# Putative endoplasmic reticulum mannosidase MNL2 (MNL2) in Saccharomyces cerevisiae

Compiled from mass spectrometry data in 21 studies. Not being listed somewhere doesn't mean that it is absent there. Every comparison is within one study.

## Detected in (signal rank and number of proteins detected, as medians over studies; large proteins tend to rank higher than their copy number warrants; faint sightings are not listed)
- cultured cells	#2200 of 3800 (15 studies, middle half 2000 to 2400)

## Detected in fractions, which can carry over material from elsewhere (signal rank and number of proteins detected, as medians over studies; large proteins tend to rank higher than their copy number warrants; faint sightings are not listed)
- cultured cells, ER membranes, Rtn1 immunoisolation	#340 of 2300 (1 study)
- cultured cells, ER membranes, Elo3 immunoisolation	#370 of 2100 (1 study)

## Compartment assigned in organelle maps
- endoplasmic reticulum	yeast cells
- Golgi apparatus (UniProt gives endoplasmic reticulum)	yeast cells

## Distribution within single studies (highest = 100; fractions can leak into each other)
- fractions of cultured cells: carbonate-washed membranes 100, ER membranes, Rtn1 immunoisolation 86, crude membranes 43, whole 11
- fractions of cultured cells: 24,000 g pellet 100, 12,000 g pellet 94, 6,000 g pellet 47, 78,000 g pellet 39, down to 3,000 g pellet 32

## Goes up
- oleate vs glucose as carbon source — whole cells of Saccharomyces cerevisiae strain BY4741 — 2.5× (n=4)
- 37 °C vs 23 °C in wild type — mitochondria isolated from Saccharomyces cerevisiae YPH499 cells — 1.6× (n=4)

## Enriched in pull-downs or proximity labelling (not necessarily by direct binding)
- ALFA-tagged Lcb1 pull-down vs untagged control pull-down — anti-ALFA pull-downs from Saccharomyces cerevisiae cells — 3.3× (n=3)

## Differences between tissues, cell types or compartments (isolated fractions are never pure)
- Elo3-isolated ER membranes vs whole cell lysate — Saccharomyces cerevisiae cells expressing Elo3 bait grown in SCD complete medium — 12× higher (n=3)
- Rtn1-isolated ER membranes vs whole cell lysate — Saccharomyces cerevisiae cells expressing Rtn1 bait grown in SCD complete medium — 12× higher (n=3)